## PA 40:4

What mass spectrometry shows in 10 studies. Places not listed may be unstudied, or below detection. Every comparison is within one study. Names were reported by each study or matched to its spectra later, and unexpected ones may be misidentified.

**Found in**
• sciatic nerve (Mus musculus) | 2 studies
• liver (Mus musculus) | 2 studies
• liver (Homo sapiens) | 1 study
• kidney (Mus musculus) | 1 study
• retina (Mus musculus) | 1 study
• blood plasma (Mus musculus) | 1 study
• epididymal adipose tissue (Mus musculus) | 1 study
• cerebral cortex (Mus musculus) | 1 study
• skeletal muscle (Mus musculus) | 1 study
• RAW264.7 cells (Mus musculus) | 1 study
• CH12 cells (Mus musculus) | 1 study
• Neuro2A cells (Mus musculus) | 1 study

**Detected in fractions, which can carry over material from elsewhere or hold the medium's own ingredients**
• RAW264.7 cells, mitochondria (Mus musculus) | 1 study
• RAW264.7 cells, plasma membrane (Mus musculus) | 1 study

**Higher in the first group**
• cerebral cortex of male C57BL/6J mice; aged (112 weeks) vs young (8 weeks): 2.2x (n=5)

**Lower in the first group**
• thioglycollate-elicited peritoneal macrophages of male mice; high cholesterol/high fat diet vs normal diet, both wild type: 2.7x (n=9)
• thioglycollate-elicited peritoneal macrophages of male mice; high cholesterol/high fat diet vs normal diet, both Ldlr knockout: 3.3x (n=9)